# Chlamydomonas reinhardtii PSAG (Photosystem I reaction center subunit V, chloroplastic) [P14224]

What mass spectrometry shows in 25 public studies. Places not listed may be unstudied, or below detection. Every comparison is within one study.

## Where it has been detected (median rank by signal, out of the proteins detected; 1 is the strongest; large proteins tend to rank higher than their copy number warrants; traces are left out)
cultured cells: #140 of 2600 (19 studies, middle half 52 to 210)

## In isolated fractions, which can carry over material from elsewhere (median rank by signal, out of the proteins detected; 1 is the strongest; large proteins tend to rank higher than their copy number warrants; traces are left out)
chloroplasts, low-density membrane: #12 of 210 (1 study)
cultured cells, thylakoids: #41 of 2200 (1 study)
cultured cells, thylakoid membranes: #60 of 1300 (1 study)
chloroplasts, thylakoid membranes: #36 of 380 (1 study)
cilia: #63 of 1100 (1 study)
thylakoids, BN-PAGE gel region: #59 of 820 (1 study)
cultured cells, lipid droplets: #100 of 390 (1 study)
cultured cells, membranes: #440 of 1800 (1 study)

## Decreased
high light for 24 h vs normal light, in Chlamydomonas reinhardtii cells grown photoautotrophically in TP medium (strains CC-124, CC-125 and CC-4375 IFT46::YFP): 1.7× (n=12)

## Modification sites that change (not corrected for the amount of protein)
T71 phosphorylation (P14224): high light for 24 h vs normal light, in Chlamydomonas reinhardtii cells grown photoautotrophically in TP medium (strains CC-124, CC-125 and CC-4375 IFT46::YFP): 1.9× higher (n=12)
T72 phosphorylation (P14224): high light for 24 h vs normal light, in Chlamydomonas reinhardtii cells grown photoautotrophically in TP medium (strains CC-124, CC-125 and CC-4375 IFT46::YFP): 2.7× higher (n=12)
T72 phosphorylation (P14224): PetD ΔN vs wild type, in Chlamydomonas reinhardtii cells: quantified only in PetD ΔN (n=4)